**panl-3 (PAN2-PAN3 deadenylation complex subunit PAN3), Caenorhabditis elegans**

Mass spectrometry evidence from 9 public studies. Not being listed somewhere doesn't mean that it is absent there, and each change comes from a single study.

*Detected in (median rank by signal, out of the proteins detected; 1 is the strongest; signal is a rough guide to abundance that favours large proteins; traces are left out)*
• whole body	no. 2500 of 5200 (2 studies, 1700 to 3300)
• whole organism	no. 2500 of 5200 (2 studies, 1800 to 3300)
• young adult	no. 2900 of 4900 (1 study)
• whole animal	no. 3300 of 5500 (2 studies, 3000 to 3500)
• L4 larva	no. 3900 of 6000 (1 study)

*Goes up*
• day 6 vs day 0, wild type [insoluble protein aggregates from Caenorhabditis elegans]: 1.6x (n=3)

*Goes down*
• added Sip1 vs no added chaperone [soluble fraction of lysate from non-synchronized hsp-17 deletion Caenorhabditis elegans heated at 37 °C]: 2.2x (n=4)

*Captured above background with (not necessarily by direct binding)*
• UV-crosslinked vs non-crosslinked oligo(dT) capture, vhl-1(ok161) mutant [oligo(dT) pull-downs from young adult vhl-1(ok161) mutant Caenorhabditis elegans worms]: 8.5x (n=2)